# Mus musculus Hccs – Holocytochrome c-type synthase (entries 1 to 155 of 310)

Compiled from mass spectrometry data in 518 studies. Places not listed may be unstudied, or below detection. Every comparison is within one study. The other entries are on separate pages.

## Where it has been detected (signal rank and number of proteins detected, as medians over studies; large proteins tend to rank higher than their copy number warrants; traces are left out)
• GT1-7 cells — no. 530 of 3700 (1 study)
• spermatocytes — no. 800 of 7000 (1 study)
• heart infarct border zone — no. 690 of 2900 (1 study)
• Y1 cells — no. 770 of 3400 (1 study)
• right ventricle — no. 920 of 4800 (4 studies, 760 to 1200)
• left ventricle — no. 950 of 4700 (6 studies, 770 to 1200)
• diaphragm — no. 1100 of 6100 (1 study)
• heart — no. 880 of 3500 (32 studies, middle half 820 to 1200)
• spermatogonia — no. 1200 of 5900 (2 studies, 1100 to 1200)
• hepatoma cells — no. 1400 of 8600 (1 study)
• left atrium — no. 1200 of 5300 (2 studies, 1100 to 1300)
• intestinal epithelial cells — no. 1400 of 7300 (1 study)
• skeletal muscle fibers — no. 730 of 1800 (1 study)
• heart left ventricle — no. 930 of 2900 (7 studies, 430 to 1600)
• right atrium — no. 1300 of 5500 (2 studies)
• hematopoietic progenitor cells — no. 1400 of 6600 (1 study)
• activated CD4+ T cells — no. 1200 of 4600 (2 studies, 840 to 1600)
• soleus muscle — no. 1200 of 4800 (5 studies, 540 to 1900)
• liver-recruited macrophages — no. 1200 of 4600 (1 study)
• cardiac outflow tract — no. 1500 of 6200 (1 study)
• BV-2 cells — no. 1500 of 6200 (3 studies, 1400 to 1900)
• C2C12 myotubes — no. 1100 of 3600 (3 studies, 1000 to 1500)
• spinal cord macrophages — no. 1700 of 8400 (1 study)
• embryo head — no. 1700 of 7400 (1 study)
• NSC-34 cells — no. 1600 of 6300 (1 study)
• primary neurons — no. 1900 of 9200 (1 study)
• IMG microglial cells — no. 1800 of 7700 (2 studies, 1300 to 2300)
• oocytes — no. 1300 of 3600 (4 studies, 580 to 2100)
• bone marrow inflammatory monocytes — no. 1800 of 6700 (1 study)
• cardiomyocytes — no. 950 of 1800 (3 studies, 400 to 1100)
• pancreatic cancer cells — no. 1900 of 7100 (1 study)
• CD8+ T cells — no. 1900 of 6600 (13 studies, middle half 1500 to 2800)
• osteoclasts — no. 1400 of 3400 (1 study)
• small intestine — no. 1900 of 6900 (1 study)
• fetal liver HSPCs — no. 1400 of 3800 (1 study)
• immortalized bone marrow-derived macrophages — no. 1800 of 5700 (2 studies, 700 to 2900)
• brown adipose tissue — no. 1600 of 4300 (11 studies, middle half 1200 to 1800)
• colon epithelial cells — no. 1800 of 5800 (4 studies, 1500 to 2300)
• γδT17 cells — no. 1900 of 6100 (1 study)
• KPK cells — no. 1500 of 3700 (1 study)
• N9 microglia — no. 1900 of 6300 (1 study)
• KP-1 cells — no. 1500 of 3600 (1 study)
• liver sinusoidal endothelial cells — no. 2000 of 6500 (1 study)
• pulmonary artery smooth muscle cells — no. 1200 of 2200 (1 study)
• embryonic cerebral cortex — no. 2000 of 6200 (2 studies, 1400 to 2500)
• reticulocytes — no. 1300 of 2700 (1 study)
• MIN6 cells — no. 1900 of 5600 (2 studies, 1500 to 2300)
• MEF cells — no. 1800 of 5100 (1 study)
• mixed forebrain culture — no. 1500 of 3300 (1 study)
• Hoxb8-derived macrophages — no. 1800 of 5100 (2 studies, 1800 to 1900)
• colon epithelium (Mus musculus with Citrobacter rodentium) — no. 2100 of 6300 (1 study)
• granulosa cells — no. 1500 of 3200 (1 study)
• gastric epithelial cells — no. 1700 of 4400 (1 study)
• dentate gyrus — no. 1800 of 4700 (1 study)
• primary myoblasts — no. 1900 of 5000 (2 studies, 1300 to 2500)
• oocytes and preimplantation embryos — no. 1400 of 2600 (1 study)
• small intestine epithelium — no. 1800 of 4200 (2 studies, 1400 to 2100)
• fibroblasts — no. 2200 of 6400 (2 studies, 2000 to 2400)
• gonadal white adipocytes — no. 2400 of 7600 (1 study)
• Hoxb8-FL cells — no. 1400 of 2600 (1 study)
• Ba/F3 cells — no. 2000 of 4900 (3 studies, 1400 to 2000)
• Th17 cells — no. 1900 of 4600 (2 studies)
• glomerulus — no. 2400 of 7400 (2 studies, 2000 to 2800)
• intestine — no. 2200 of 6000 (4 studies, 1500 to 2900)
• cortical neurons — no. 2200 of 6000 (5 studies, 1600 to 3200)
• MH22a cells — no. 2300 of 6300 (1 study)
• embryonic fibroblasts — no. 2200 of 5900 (22 studies, middle half 1800 to 2700)
• neural stem cells — no. 2400 of 6500 (2 studies, 2000 to 2700)
• adipose tissue — no. 2400 of 6500 (1 study)
• microglia — no. 2300 of 6300 (7 studies, 2100 to 3000)
• macrophages — no. 2200 of 5500 (2 studies, 1600 to 2700)
• tibialis anterior muscle — no. 1600 of 3000 (1 study)
• thoracic aorta — no. 2600 of 7900 (1 study)
• activated T cells — no. 1400 of 2300 (1 study)
• small cell lung cancer cells — no. 2300 of 5700 (1 study)
• hepatocytes — no. 2200 of 5300 (4 studies, 1000 to 3500)
• pluripotent stem cells — no. 2500 of 7000 (1 study)
• cortical GFP-negative cells — no. 1900 of 3900 (2 studies, 1700 to 2100)
• rectus femoris muscle — no. 1600 of 2700 (1 study)
• cytotoxic T cells — no. 2500 of 6600 (5 studies, 2300 to 2500)
• large intestine — no. 2600 of 7300 (1 study)
• RAW264.7 cells (Mus musculus with Streptococcus suis) — no. 1600 of 2800 (1 study)
• lung adenocarcinoma cells — no. 2300 of 5500 (1 study)
• pre-B cells — no. 1700 of 3100 (1 study)
• Neuro-2a cells — no. 2600 of 6900 (3 studies, 2200 to 2600)
• quadriceps muscle — no. 2000 of 4200 (2 studies, 1600 to 2500)
• thymus — no. 2800 of 7800 (3 studies, 1700 to 3300)
• J774A.1 cells — no. 2400 of 5900 (1 study)
• activated splenocytes — no. 2300 of 5000 (1 study)
• thalamus — no. 3000 of 8800 (1 study)
• C2C12 cells — no. 2500 of 6100 (2 studies, 1900 to 3200)
• round spermatids — no. 2600 of 6100 (2 studies, 2400 to 2700)
• skeletal muscle — no. 2000 of 3700 (9 studies, middle half 1400 to 2300)
• muscle satellite cells — no. 1700 of 2700 (1 study)
• CLU177 cells — no. 2100 of 4100 (1 study)
• gastruloids — no. 2300 of 5000 (1 study)
• pancreatic islets — no. 2800 of 7200 (4 studies, 2400 to 3100)
• mast cells — no. 2700 of 6600 (1 study)
• anterior presomitic mesoderm — no. 2900 of 7500 (1 study)
• gastrocnemius muscle — no. 1900 of 3400 (5 studies, 1200 to 2700)
• lymph node fibroblastic reticular cells — no. 1700 of 2800 (1 study)
• T cells — no. 2700 of 6800 (2 studies, 2300 to 3200)
• neural retina — no. 2600 of 6200 (2 studies, 2100 to 3200)
• brain — no. 2600 of 5900 (28 studies, middle half 2300 to 3100)
• Pfa1 cells — no. 2100 of 4100 (1 study)
• AML cells — no. 2500 of 5600 (1 study)
• MPC3 cells — no. 1700 of 2500 (1 study)
• stomach — no. 3000 of 7700 (3 studies, 2800 to 3300)
• naive CD4+ T cells — no. 2200 of 4200 (2 studies, 1900 to 2500)
• podocytes — no. 2900 of 7400 (1 study)
• splenic red pulp macrophages — no. 2700 of 6400 (1 study)
• natural killer cells — no. 2300 of 4600 (2 studies, 1800 to 2800)
• blood basophils — no. 2100 of 3700 (1 study)
• prefrontal cortex — no. 2600 of 5600 (4 studies, 1900 to 3400)
• reprogrammed hepatocytes — no. 2100 of 3800 (1 study)
• cortex — no. 2500 of 5400 (2 studies)
• activated B cells — no. 3100 of 7800 (2 studies, 2800 to 3300)
• morula — no. 2300 of 4300 (2 studies, 1400 to 3200)
• primary hepatocytes — no. 2400 of 4900 (2 studies, 2400 to 2500)
• CD4+ T cells — no. 2900 of 7100 (7 studies, 2000 to 3900)
• posterior presomitic mesoderm — no. 3000 of 7400 (1 study)
• kidney medullary cells — no. 2300 of 4200 (1 study)
• MutuDC cells — no. 2800 of 6400 (1 study)
• testis — no. 2800 of 6600 (6 studies, 780 to 3900)
• RAW264.7 cells — no. 2600 of 5300 (3 studies, 2400 to 2900)
• somites — no. 3100 of 7500 (1 study)
• full-grown oocytes — no. 2000 of 3200 (2 studies, 1200 to 2800)
• colon — no. 3400 of 9400 (2 studies, 3200 to 3700)
• intestinal organoids — no. 2600 of 5300 (2 studies, 2100 to 3100)
• tendon — no. 2100 of 3600 (1 study)
• NIH-3T3 cells — no. 2700 of 5700 (5 studies, 2000 to 3200)
• nucleus accumbens — no. 2600 of 5400 (1 study)
• striatum — no. 2900 of 6500 (5 studies, 2500 to 4400)
• cerebral cortex — no. 2700 of 5600 (12 studies, middle half 2200 to 3000)
• ML-1 cells — no. 3000 of 7000 (1 study)
• AML12 cells — no. 2300 of 4100 (3 studies, 2100 to 3600)
• astrocytes — no. 3000 of 6800 (2 studies, 1700 to 4300)
• tenocytes — no. 2900 of 6200 (1 study)
• Th2 cells — no. 3100 of 7200 (2 studies, 2100 to 4000)
• epididymal white adipose tissue — no. 2900 of 6200 (3 studies, 1500 to 3800)
• spleen — no. 3300 of 8200 (6 studies, 2300 to 4300)
• Hoxb8 progenitor cells — no. 2500 of 4800 (1 study)
• cerebellum — no. 3000 of 6600 (5 studies, 1600 to 3200)
• Hepa 1-6 cells — no. 2900 of 6100 (2 studies, 2400 to 3300)
• hippocampus — no. 2700 of 5300 (24 studies, middle half 2500 to 3000)
• retina — no. 2800 of 5900 (6 studies, 2100 to 3400)
• brain endothelial cells — no. 2600 of 4900 (4 studies, 2000 to 3200)
• kidney — no. 2800 of 5800 (19 studies, middle half 2200 to 3000)
• mesangial cells — no. 2200 of 3500 (1 study)
• cortico-hippocampal neurons — no. 2300 of 3800 (1 study)
• hypothalamus — no. 3100 of 6700 (4 studies, 2500 to 3800)
• embryonic stem cells — no. 2700 of 5100 (22 studies, middle half 2400 to 2900)
• ventral tegmental area — no. 2200 of 3200 (1 study)
• Paneth cells (Mus musculus with Salmonella enterica) — no. 2600 of 4600 (1 study)
• 8-cell embryo — no. 2400 of 3900 (2 studies, 1400 to 3300)